Title: Phosphatidate phosphatase PAH2 (PAH2), Arabidopsis thaliana

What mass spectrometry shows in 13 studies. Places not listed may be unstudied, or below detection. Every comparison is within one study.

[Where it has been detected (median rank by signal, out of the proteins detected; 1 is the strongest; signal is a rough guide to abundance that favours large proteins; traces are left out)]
shoot [#2000 of 6000 (3 studies, 1900 to 3100)]
root [#2200 of 7100 (4 studies, 1200 to 3600)]
leaf epidermis (Arabidopsis thaliana with Fusarium graminearum) [#1900 of 3600 (1 study)]
seedling [#2700 of 5800 (3 studies, 1200 to 4600)]
seed [#3200 of 7800 (1 study)]
leaf epidermis [#2200 of 3700 (1 study)]
whole plant [#5200 of 8400 (2 studies, 4200 to 6200)]

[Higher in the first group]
nitrogen starvation vs control with nitrogen, in atg5 knockout — Arabidopsis thaliana plants — 3-fold (n=4)

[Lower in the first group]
Cvi-0 vs Col-0, imbibed seeds, monosomal fraction — seeds of Arabidopsis thaliana accession Cvi-0 vs seeds of Arabidopsis thaliana accession Col-0 — 2.2-fold (n=3)
72 h white light vs 0 h (etiolated) — whole seedlings of Arabidopsis thaliana Col-0 grown 3 days in the dark — 2-fold (n=3)
96 h white light vs 0 h (etiolated) — whole seedlings of Arabidopsis thaliana Col-0 grown 3 days in the dark — 2.7-fold (n=3)
48 h phosphate resupply vs continued phosphate starvation — shoots of Arabidopsis thaliana seedlings — 1.8-fold (n=4)